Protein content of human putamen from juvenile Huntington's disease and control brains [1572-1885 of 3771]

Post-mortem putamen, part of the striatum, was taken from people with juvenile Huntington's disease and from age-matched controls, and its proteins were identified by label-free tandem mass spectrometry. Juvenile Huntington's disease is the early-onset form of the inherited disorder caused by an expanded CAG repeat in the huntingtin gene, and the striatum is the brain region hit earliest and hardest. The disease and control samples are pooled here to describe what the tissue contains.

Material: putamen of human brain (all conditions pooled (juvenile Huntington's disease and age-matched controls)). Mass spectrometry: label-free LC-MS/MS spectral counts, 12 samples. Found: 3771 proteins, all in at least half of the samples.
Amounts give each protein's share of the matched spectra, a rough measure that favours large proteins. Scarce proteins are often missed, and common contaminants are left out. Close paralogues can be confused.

CDK18 (Cyclin-dependent kinase 18) [Q07002]: 0.016%; HDGFL3 (Hepatoma-derived growth factor-related protein 3) [Q9Y3E1]: 0.015%; CORO1B (Coronin-1B) [Q9BR76]: 0.015%; AP2S1 (AP-2 complex subunit sigma) [P53680]: 0.015%; RARS1 (Arginine--tRNA ligase, cytoplasmic) [P54136]: 0.015%; DNAJB6 (DnaJ homolog subfamily B member 6) [O75190]: 0.015%; TMPO (Lamina-associated polypeptide 2, isoform alpha) [P42166]: 0.015%; PDK2 ([Pyruvate dehydrogenase (acetyl-transferring)] kinase isozyme 2, mitochondrial) [Q15119]: 0.015%; STK24 (Serine/threonine-protein kinase 24) [B4DR80]: 0.015%; SRM (Spermidine synthase) [P19623]: 0.015%; EMC1 (ER membrane protein complex subunit 1) [Q8N766]: 0.015%; NDUFB11 (NADH dehydrogenase [ubiquinone] 1 beta subcomplex subunit 11, mitochondrial) [Q9NX14]: 0.015%; TNC (Tenascin) [P24821]: 0.015%; SRSF2 (Serine/arginine-rich splicing factor 2) [Q01130]: 0.015%; RPL18A (Large ribosomal subunit protein eL20) [Q02543]: 0.015%; PSMB3 (Proteasome subunit beta type-3) [P49720]: 0.015%; PACSIN2 (Protein kinase C and casein kinase substrate in neurons protein 2) [Q9UNF0]: 0.015%; DPP7 (Dipeptidyl peptidase 2) [Q9UHL4]: 0.015%; ATCAY (Caytaxin) [Q86WG3]: 0.015%; HDAC11 (Histone deacetylase 11) [Q96DB2]: 0.015%; MVD (Diphosphomevalonate decarboxylase) [P53602]: 0.015%; FAM98B (Protein FAM98B) [Q52LJ0]: 0.015%.
LGALS3 (Galectin-3) [P17931]: 0.015%; PRELP (Prolargin) [P51888]: 0.015%; KIF5A (Kinesin heavy chain isoform 5A) [Q12840]: 0.015%; PTP4A2 (Protein tyrosine phosphatase type IVA 2) [Q12974]: 0.015%; RAB4A (Ras-related protein Rab-4A) [P20338]: 0.015%; COX7A2L (Cytochrome c oxidase subunit 7A2-like, mitochondrial) [O14548]: 0.015%; PRUNE2 (Protein prune homolog 2) [Q8WUY3]: 0.015%; CCAR2 (Cell cycle and apoptosis regulator protein 2) [Q8N163]: 0.015%; CARHSP1 (Calcium-regulated heat-stable protein 1) [Q9Y2V2]: 0.015%; CPM (Carboxypeptidase M) [P14384]: 0.015%; BGN (Biglycan) [P21810]: 0.015%; EIF3F (Eukaryotic translation initiation factor 3 subunit F) [O00303]: 0.015%; RPL5 (Large ribosomal subunit protein uL18) [P46777]: 0.015%; ATG3 (Ubiquitin-like-conjugating enzyme ATG3) [Q9NT62]: 0.015%; PGP (Glycerol-3-phosphate phosphatase) [A6NDG6]: 0.015%; VTA1 (Vacuolar protein sorting-associated protein VTA1 homolog) [Q9NP79]: 0.015%; SNX27 (Sorting nexin-27) [Q96L92]: 0.015%; UPF1 (Regulator of nonsense transcripts 1) [Q92900]: 0.015%; C11orf54 (Ester hydrolase C11orf54) [Q9H0W9]: 0.015%; PSMD4 (26S proteasome non-ATPase regulatory subunit 4) [P55036]: 0.015%; ATP9A (Probable phospholipid-transporting ATPase IIA) [O75110]: 0.015%; LYPLA2 (Acyl-protein thioesterase 2) [O95372]: 0.015%.
EMD (Emerin) [P50402]: 0.015%; SMS (Spermine synthase) [P52788]: 0.015%; TFAM (Transcription factor A, mitochondrial) [Q00059]: 0.015%; PDE1A (Dual specificity calcium/calmodulin-dependent 3',5'-cyclic nucleotide phosphodiesterase 1A) [P54750]: 0.015%; ARHGAP21 (Rho GTPase-activating protein 21) [Q5T5U3]: 0.015%; NUCB1 (Nucleobindin-1) [Q02818]: 0.015%; PSMA2 (Proteasome subunit alpha type-2) [P25787]: 0.015%; RABGAP1 (Rab GTPase-activating protein 1) [Q9Y3P9]: 0.015%; HCN2 (Potassium/sodium hyperpolarization-activated cyclic nucleotide-gated channel 2) [Q9UL51]: 0.015%; LZIC (Protein LZIC) [Q8WZA0]: 0.015%; AIP (AH receptor-interacting protein) [O00170]: 0.015%; RPL26 (Large ribosomal subunit protein uL24) [P61254]: 0.015%; ABCE1 (ATP-binding cassette sub-family E member 1) [P61221]: 0.015%; SACS (Sacsin) [Q9NZJ4]: 0.015%; ITGAV (Integrin alpha-V) [P06756]: 0.015%; ISOC1 (Isochorismatase domain-containing protein 1) [Q96CN7]: 0.015%; LRRC40 (Leucine-rich repeat-containing protein 40) [Q9H9A6]: 0.015%; CPNE1 (Copine-1) [Q99829]: 0.015%; KIF5C (Kinesin heavy chain isoform 5C) [O60282]: 0.015%; RAPGEF2 (Rap guanine nucleotide exchange factor 2) [Q9Y4G8]: 0.015%; EPHX2 (Bifunctional epoxide hydrolase 2) [P34913]: 0.014%; RIMS1 (Regulating synaptic membrane exocytosis protein 1) [Q86UR5]: 0.014%.
NCK2 (Cytoplasmic protein NCK2) [O43639]: 0.014%; BRAF (Serine/threonine-protein kinase B-raf) [P15056]: 0.014%; TTLL12 (Tubulin--tyrosine ligase-like protein 12) [Q14166]: 0.014%; SMAP1 (Stromal membrane-associated protein 1) [Q8IYB5]: 0.014%; GNG4 (Guanine nucleotide-binding protein G(I)/G(S)/G(O) subunit gamma-4) [P50150]: 0.014%; RPL18 (Large ribosomal subunit protein eL18) [Q07020]: 0.014%; MAPK8IP3 (C-Jun-amino-terminal kinase-interacting protein 3) [Q9UPT6]: 0.014%; NUCKS1 (Nuclear ubiquitous casein and cyclin-dependent kinase substrate 1) [Q9H1E3]: 0.014%; FAM171A1 (Protein FAM171A1) [Q5VUB5]: 0.014%; ELAVL1 (ELAV-like protein 1) [Q15717]: 0.014%; MTARC2 (Mitochondrial amidoxime reducing component 2) [Q969Z3]: 0.014%; ATP6V0C (V-type proton ATPase 16 kDa proteolipid subunit c) [P27449]: 0.014%; FMN2 (Formin-2) [Q9NZ56]: 0.014%; SNRPD2 (Small nuclear ribonucleoprotein Sm D2) [P62316]: 0.014%; MT-ND5 (NADH-ubiquinone oxidoreductase chain 5) [P03915]: 0.014%; SERPINB1 (Leukocyte elastase inhibitor) [P30740]: 0.014%; PCBD1 (Pterin-4-alpha-carbinolamine dehydratase) [P61457]: 0.014%; SUB1 (Activated RNA polymerase II transcriptional coactivator p15) [P53999]: 0.014%; RPL21 (Large ribosomal subunit protein eL21) [P46778]: 0.014%; CAPRIN1 (Caprin-1) [Q14444]: 0.014%; CLDN11 (Claudin-11) [O75508]: 0.014%; H0YIV9 (Glutamyl-tRNA(Gln) amidotransferase subunit C, mitochondrial): 0.014%.
ASAP1 (Arf-GAP with SH3 domain, ANK repeat and PH domain-containing protein 1) [Q9ULH1]: 0.014%; RPS20 (Small ribosomal subunit protein uS10) [P60866]: 0.014%; BRSK2 (Serine/threonine-protein kinase BRSK2) [Q8IWQ3]: 0.014%; PLAA (Phospholipase A-2-activating protein) [Q9Y263]: 0.014%; PSMD8 (26S proteasome non-ATPase regulatory subunit 8) [P48556]: 0.014%; APOOL (MICOS complex subunit MIC27) [Q6UXV4]: 0.014%; DNAJB4 (DnaJ homolog subfamily B member 4) [Q9UDY4]: 0.014%; RPS14 (Small ribosomal subunit protein uS11) [P62263]: 0.014%; CAVIN1 (Caveolae-associated protein 1) [Q6NZI2]: 0.014%; COPB1 (Coatomer subunit beta) [P53618]: 0.014%; PRNP (Major prion protein) [P04156]: 0.014%; BPGM (Bisphosphoglycerate mutase) [P07738]: 0.014%; PITRM1 (Presequence protease, mitochondrial) [Q5JRX3]: 0.014%; PCDH9 (Protocadherin-9) [Q9HC56]: 0.014%; TOMM22 (Mitochondrial import receptor subunit TOM22 homolog) [Q9NS69]: 0.014%; CHP1 (Calcineurin B homologous protein 1) [Q99653]: 0.014%; ERH (Enhancer of rudimentary homolog) [P84090]: 0.014%; FAM120A (Constitutive coactivator of PPAR-gamma-like protein 1) [Q9NZB2]: 0.014%; RPL28 (Large ribosomal subunit protein eL28) [P46779]: 0.014%; SLIRP (SRA stem-loop-interacting RNA-binding protein, mitochondrial) [Q9GZT3]: 0.014%; SLC6A11 (Sodium- and chloride-dependent GABA transporter 3) [P48066]: 0.014%; GOLGA7 (Golgin subfamily A member 7) [Q7Z5G4]: 0.014%.
HNRNPF (Heterogeneous nuclear ribonucleoprotein F) [P52597]: 0.014%; HNRNPAB (Heterogeneous nuclear ribonucleoprotein A/B) [D6R9P3]: 0.014%; CD59 (CD59 glycoprotein) [P13987]: 0.014%; XPOT (Exportin-T) [O43592]: 0.014%; PLPP3 (Phospholipid phosphatase 3) [O14495]: 0.014%; LRRC59 (Leucine-rich repeat-containing protein 59) [Q96AG4]: 0.014%; NTPCR (Cancer-related nucleoside-triphosphatase) [Q9BSD7]: 0.014%; STRN3 (Striatin-3) [Q13033]: 0.014%; PRDX4 (Peroxiredoxin-4) [Q13162]: 0.014%; NIF3L1 (NIF3-like protein 1) [Q9GZT8]: 0.014%; HNRNPU (Heterogeneous nuclear ribonucleoprotein U) [Q00839]: 0.014%; PDE1C (Dual specificity calcium/calmodulin-dependent 3',5'-cyclic nucleotide phosphodiesterase 1C) [Q14123]: 0.014%; NRBP2 (Nuclear receptor-binding protein 2) [Q9NSY0]: 0.014%; CDV3 (Protein CDV3 homolog) [Q9UKY7]: 0.014%; RPL35 (Large ribosomal subunit protein uL29) [P42766]: 0.014%; TXNRD2 (Thioredoxin reductase 2, mitochondrial) [Q9NNW7]: 0.014%; CPNE4 (Copine-4) [Q96A23]: 0.014%; SRPK2 (SRSF protein kinase 2) [P78362]: 0.014%; CAMSAP3 (Calmodulin-regulated spectrin-associated protein 3) [Q9P1Y5]: 0.014%; VAMP1 (Vesicle-associated membrane protein 1) [P23763]: 0.014%; U2AF2 (Splicing factor U2AF 65 kDa subunit) [P26368]: 0.014%; ATL3 (Atlastin-3) [Q6DD88]: 0.014%.
COQ9 (Ubiquinone biosynthesis protein COQ9, mitochondrial) [O75208]: 0.014%; DTD1 (D-aminoacyl-tRNA deacylase 1) [Q8TEA8]: 0.014%; TCEAL5 (Transcription elongation factor A protein-like 5) [Q5H9L2]: 0.014%; STUB1 (E3 ubiquitin-protein ligase CHIP) [Q9UNE7]: 0.014%; S100A6 (Protein S100-A6) [P06703]: 0.014%; SEC13 (Protein SEC13 homolog) [P55735]: 0.014%; GATD1 (Glutamine amidotransferase-like class 1 domain-containing protein 1) [Q8NB37]: 0.014%; AASDHPPT (L-aminoadipate-semialdehyde dehydrogenase-phosphopantetheinyl transferase) [Q9NRN7]: 0.014%; H1-10 (Histone H1.10) [Q92522]: 0.014%; TMSB10 (Thymosin beta-10) [P63313]: 0.013%; PTPRA (Receptor-type tyrosine-protein phosphatase alpha) [P18433]: 0.013%; CMTM5 (CKLF-like MARVEL transmembrane domain-containing protein 5) [Q96DZ9]: 0.013%; PAIP1 (Polyadenylate-binding protein-interacting protein 1) [Q9H074]: 0.013%; SNX4 (Sorting nexin-4) [O95219]: 0.013%; ARPC5 (Actin-related protein 2/3 complex subunit 5) [O15511]: 0.013%; GNAI3 (Guanine nucleotide-binding protein G(i) subunit alpha-3) [P08754]: 0.013%; THNSL1 (Threonine synthase-like 1) [Q8IYQ7]: 0.013%; RPL11 (Large ribosomal subunit protein uL5) [P62913]: 0.013%; RBBP4 (Histone-binding protein RBBP4) [Q09028]: 0.013%; STXBP6 (Syntaxin-binding protein 6) [Q8NFX7]: 0.013%; PTMA (Prothymosin alpha) [P06454]: 0.013%; CD47 (Leukocyte surface antigen CD47) [Q08722]: 0.013%.
NUDCD3 (NudC domain-containing protein 3) [Q8IVD9]: 0.013%; SF3B3 (Splicing factor 3B subunit 3) [Q15393]: 0.013%; CPNE2 (Copine-2) [Q96FN4]: 0.013%; GPRC5B (G-protein coupled receptor family C group 5 member B) [Q9NZH0]: 0.013%; SKIC8 (Superkiller complex protein 8) [Q9GZS3]: 0.013%; LYPLAL1 (Lysophospholipase-like protein 1) [Q5VWZ2]: 0.013%; IVD (Isovaleryl-CoA dehydrogenase, mitochondrial) [P26440]: 0.013%; RPS6 (Small ribosomal subunit protein eS6) [P62753]: 0.013%; NDUFAB1 (Acyl carrier protein, mitochondrial) [O14561]: 0.013%; MTDH (Protein LYRIC) [Q86UE4]: 0.013%; ARCN1 (Coatomer subunit delta) [P48444]: 0.013%; SERPING1 (Plasma protease C1 inhibitor) [P05155]: 0.013%; NRXN1 (Neurexin-1) [Q9ULB1]: 0.013%; ITPKA (Inositol-trisphosphate 3-kinase A) [P23677]: 0.013%; SPP1 (Osteopontin) [P10451]: 0.013%; PTRHD1 (Putative peptidyl-tRNA hydrolase PTRHD1) [Q6GMV3]: 0.013%; SLC32A1 (Vesicular inhibitory amino acid transporter) [Q9H598]: 0.013%; MPP2 (MAGUK p55 subfamily member 2) [A0A0C4DH75]: 0.013%; RPL9 (Large ribosomal subunit protein uL6) [P32969]: 0.013%; ERC2 (ERC protein 2) [O15083]: 0.013%; CACNA2D2 (Voltage-dependent calcium channel subunit alpha-2/delta-2) [Q9NY47]: 0.013%; TPD52L1 (Tumor protein D53) [Q16890]: 0.013%.
FAF2 (FAS-associated factor 2) [Q96CS3]: 0.013%; ACTR3 (Actin-related protein 3) [P61158]: 0.013%; HPX (Hemopexin) [P02790]: 0.013%; LRRC8A (Volume-regulated anion channel subunit LRRC8A) [Q8IWT6]: 0.013%; NDUFS7 (NADH dehydrogenase [ubiquinone] iron-sulfur protein 7, mitochondrial) [O75251]: 0.013%; SORT1 (Sortilin) [Q99523]: 0.013%; ATXN10 (Ataxin-10) [Q9UBB4]: 0.013%; DOCK4 (Dedicator of cytokinesis protein 4) [Q8N1I0]: 0.013%; ECI1 (Enoyl-CoA delta isomerase 1, mitochondrial) [P42126]: 0.013%; HDGFL2 (Hepatoma-derived growth factor-related protein 2) [Q7Z4V5]: 0.013%; GFM1 (Elongation factor G, mitochondrial) [Q96RP9]: 0.013%; LY6H (Lymphocyte antigen 6H) [O94772]: 0.013%; ARHGEF7 (Rho guanine nucleotide exchange factor 7) [B1ALK7]: 0.013%; AIMP2 (Aminoacyl tRNA synthase complex-interacting multifunctional protein 2) [Q13155]: 0.013%; NHERF2 (Na(+)/H(+) exchange regulatory cofactor NHE-RF2) [Q15599]: 0.013%; GCDH (Glutaryl-CoA dehydrogenase, mitochondrial) [Q92947]: 0.013%; BCAS3 (BCAS3 microtubule associated cell migration factor) [Q9H6U6]: 0.013%; B4DLN1 (cDNA FLJ60124, highly similar to Mitochondrial dicarboxylate carrier): 0.013%; RAD23A (UV excision repair protein RAD23 homolog A) [P54725]: 0.013%; NEDD4L (E3 ubiquitin-protein ligase NEDD4-like) [Q96PU5]: 0.013%; APRT (Adenine phosphoribosyltransferase) [P07741]: 0.013%; PRPSAP1 (Phosphoribosyl pyrophosphate synthase-associated protein 1) [Q14558]: 0.013%.
APBB1 (Amyloid beta precursor protein binding family B member 1) [O00213]: 0.013%; HEXB (Beta-hexosaminidase subunit beta) [P07686]: 0.013%; ACACA (Acetyl-CoA carboxylase 1) [Q13085]: 0.013%; COPG1 (Coatomer subunit gamma-1) [Q9Y678]: 0.013%; PAM (Peptidyl-glycine alpha-amidating monooxygenase) [P19021]: 0.013%; AP3M1 (AP-3 complex subunit mu-1) [Q9Y2T2]: 0.013%; PRMT1 (Protein arginine N-methyltransferase 1) [Q99873]: 0.013%; PURB (Transcriptional regulator protein Pur-beta) [Q96QR8]: 0.013%; LRSAM1 (E3 ubiquitin-protein ligase LRSAM1) [Q6UWE0]: 0.013%; CCDC6 (Coiled-coil domain-containing protein 6) [Q16204]: 0.013%; TXN2 (Thioredoxin, mitochondrial) [Q99757]: 0.013%; NDUFB3 (NADH dehydrogenase [ubiquinone] 1 beta subcomplex subunit 3) [O43676]: 0.013%; PLCG1 (1-phosphatidylinositol 4,5-bisphosphate phosphodiesterase gamma-1) [P19174]: 0.013%; MPP1 (55 kDa erythrocyte membrane protein) [Q00013]: 0.013%; LAMA5 (Laminin subunit alpha-5) [O15230]: 0.013%; LAMTOR3 (Ragulator complex protein LAMTOR3) [Q9UHA4]: 0.013%; RPS7 (Small ribosomal subunit protein eS7) [P62081]: 0.013%; GSDME (Gasdermin-E) [O60443]: 0.012%; BOLA2 (BolA-like protein 2) [Q9H3K6]: 0.012%; ASS1 (Argininosuccinate synthase) [P00966]: 0.012%; RANGAP1 (Ran GTPase-activating protein 1) [P46060]: 0.012%; EIF3I (Eukaryotic translation initiation factor 3 subunit I) [Q13347]: 0.012%.
SIRT5 (NAD-dependent protein deacylase sirtuin-5, mitochondrial) [Q9NXA8]: 0.012%; ALDH3A2 (Aldehyde dehydrogenase family 3 member A2) [P51648]: 0.012%; PSMD9 (26S proteasome non-ATPase regulatory subunit 9) [O00233]: 0.012%; CHGB (Secretogranin-1) [P05060]: 0.012%; PFKFB2 (6-phosphofructo-2-kinase/fructose-2,6-bisphosphatase 2) [O60825]: 0.012%; MBOAT7 (Membrane-bound acylglycerophosphatidylinositol O-acyltransferase MBOAT7) [Q96N66]: 0.012%; TXNDC17 (Thioredoxin domain-containing protein 17) [Q9BRA2]: 0.012%; TBC1D9B (TBC1 domain family member 9B) [Q66K14]: 0.012%; UBL4A (Ubiquitin-like protein 4A) [P11441]: 0.012%; FKBP8 (Peptidyl-prolyl cis-trans isomerase FKBP8) [Q14318]: 0.012%; WDR48 (WD repeat-containing protein 48) [Q8TAF3]: 0.012%; ERP44 (Endoplasmic reticulum resident protein 44) [Q9BS26]: 0.012%; GFUS (GDP-L-fucose synthase) [Q13630]: 0.012%; MPC2 (Mitochondrial pyruvate carrier 2) [O95563]: 0.012%; ARL8A (ADP-ribosylation factor-like protein 8A) [Q96BM9]: 0.012%; IGLC2/IGLC3 (Immunoglobulin lambda constant 2) [P0DOY2]: 0.012%; LAMP2 (Lysosome-associated membrane glycoprotein 2) [P13473]: 0.012%; WBP2 (WW domain-binding protein 2) [Q969T9]: 0.012%; FIS1 (Mitochondrial fission 1 protein) [Q9Y3D6]: 0.012%; RAP1A (Ras-related protein Rap-1A) [P62834]: 0.012%; UTRN (Utrophin) [P46939]: 0.012%; RPN1 (Dolichyl-diphosphooligosaccharide--protein glycosyltransferase subunit 1) [P04843]: 0.012%.
HNMT (Histamine N-methyltransferase) [P50135]: 0.012%; NENF (Neudesin) [Q9UMX5]: 0.012%; PENK (Proenkephalin-A) [P01210]: 0.012%; GLRX5 (Glutaredoxin-related protein 5, mitochondrial) [Q86SX6]: 0.012%; STX4 (Syntaxin-4) [Q12846]: 0.012%; EIF2AK2 (Interferon-induced, double-stranded RNA-activated protein kinase) [P19525]: 0.012%; MARK1 (Serine/threonine-protein kinase MARK1) [Q9P0L2]: 0.012%; VCPIP1 (Deubiquitinating protein VCPIP1) [Q96JH7]: 0.012%; LAMA2 (Laminin subunit alpha-2) [P24043]: 0.012%; SH3GLB1 (Endophilin-B1) [Q9Y371]: 0.012%; RAB4B (Ras-related protein Rab-4B) [P61018]: 0.012%; SCYL1 (N-terminal kinase-like protein) [Q96KG9]: 0.012%; TSFM (Elongation factor Ts, mitochondrial) [P43897]: 0.012%; ATG4B (Cysteine protease ATG4B) [Q9Y4P1]: 0.012%; USP46 (Ubiquitin carboxyl-terminal hydrolase 46) [P62068]: 0.012%; SLC25A13 (Electrogenic aspartate/glutamate antiporter SLC25A13, mitochondrial) [Q9UJS0]: 0.012%; FYN (Tyrosine-protein kinase Fyn) [P06241]: 0.012%; NOS1 (Nitric oxide synthase 1) [P29475]: 0.012%; RAB31 (Ras-related protein Rab-31) [Q13636]: 0.012%; PPP1R2 (Protein phosphatase inhibitor 2) [P41236]: 0.012%; FLII (Protein flightless-1 homolog) [Q13045]: 0.012%; PCP4 (Calmodulin regulator protein PCP4) [P48539]: 0.012%.
GUCY1A1 (Guanylate cyclase soluble subunit alpha-1) [Q02108]: 0.012%; ITGA2 (Integrin alpha-2) [P17301]: 0.012%; SLC6A1 (Sodium- and chloride-dependent GABA transporter 1) [P30531]: 0.012%; SCIN (Scinderin) [Q9Y6U3]: 0.012%; NT5DC1 (5'-nucleotidase domain-containing protein 1) [Q5TFE4]: 0.012%; WFS1 (Wolframin) [O76024]: 0.012%; SNRNP70 (U1 small nuclear ribonucleoprotein 70 kDa) [P08621]: 0.012%; TMLHE (Trimethyllysine dioxygenase, mitochondrial) [Q9NVH6]: 0.012%; EIF5B (Eukaryotic translation initiation factor 5B) [O60841]: 0.012%; RAB2B (Ras-related protein Rab-2B) [Q8WUD1]: 0.012%; PKP4 (Plakophilin-4) [Q99569]: 0.012%; SNX6 (Sorting nexin-6) [Q9UNH7]: 0.012%; COPS7A (COP9 signalosome complex subunit 7a) [Q9UBW8]: 0.012%; BANF1 (Barrier-to-autointegration factor) [O75531]: 0.012%; PTPRN (Receptor-type tyrosine-protein phosphatase-like N) [Q16849]: 0.012%; ATP5F1D (ATP synthase F(1) complex subunit delta, mitochondrial) [P30049]: 0.012%; SDSL (Serine dehydratase-like) [Q96GA7]: 0.012%; THRAP3 (Thyroid hormone receptor-associated protein 3) [Q9Y2W1]: 0.012%; IDI1 (Isopentenyl-diphosphate Delta-isomerase 1) [Q13907]: 0.012%; G3BP2 (Ras GTPase-activating protein-binding protein 2) [Q9UN86]: 0.012%; CLVS2 (Clavesin-2) [Q5SYC1]: 0.012%; EIF1 (Eukaryotic translation initiation factor 1) [P41567]: 0.012%.
MOBP (Myelin-associated oligodendrocyte basic protein) [Q13875]: 0.012%; BTF3L4 (Transcription factor BTF3 homolog 4) [Q96K17]: 0.012%; SRP14 (Signal recognition particle 14 kDa protein) [P37108]: 0.012%; EPN2 (Epsin-2) [O95208]: 0.012%; TIMM13 (Mitochondrial import inner membrane translocase subunit Tim13) [Q9Y5L4]: 0.012%; MAP4 (Microtubule-associated protein) [F8W9U4]: 0.012%; NT5C2 (Cytosolic purine 5'-nucleotidase) [P49902]: 0.012%; RIC8A (Chaperone Ric-8A) [Q9NPQ8]: 0.012%; SNAP29 (Synaptosomal-associated protein 29) [O95721]: 0.012%; NEFM (Neurofilament medium polypeptide) [P07197]: 0.011%; SEC24B (Protein transport protein Sec24B) [O95487]: 0.011%; LAMP5 (Lysosome-associated membrane glycoprotein 5) [Q9UJQ1]: 0.011%; HSDL1 (Inactive hydroxysteroid dehydrogenase-like protein 1) [Q3SXM5]: 0.011%; SYT2 (Synaptotagmin-2) [Q8N9I0]: 0.011%; ATPAF1 (ATP synthase mitochondrial F1 complex assembly factor 1) [Q5TC12]: 0.011%; EIF3C (Eukaryotic translation initiation factor 3 subunit C) [Q99613]: 0.011%; TIMM9 (Mitochondrial import inner membrane translocase subunit Tim9) [Q9Y5J7]: 0.011%; H2AC20/H2AC18 (Histone H2A type 2-C) [Q16777]: 0.011%; UQCR10 (Cytochrome b-c1 complex subunit 9) [Q9UDW1]: 0.011%; UBA3 (NEDD8-activating enzyme E1 catalytic subunit) [Q8TBC4]: 0.011%; NAP1L5 (Nucleosome assembly protein 1-like 5) [Q96NT1]: 0.011%; CAPN5 (Calpain-5) [O15484]: 0.011%.
IGHG3 (Immunoglobulin heavy constant gamma 3) [P01860]: 0.011%; BCAT1 (Branched-chain-amino-acid aminotransferase, cytosolic) [P54687]: 0.011%; KIFBP (KIF-binding protein) [Q96EK5]: 0.011%; MTMR1 (Phosphatidylinositol-3-phosphate phosphatase MTMR1) [Q13613]: 0.011%; DIABLO (Diablo IAP-binding mitochondrial protein) [Q9NR28]: 0.011%; RANBP6 (Ran-binding protein 6) [O60518]: 0.011%.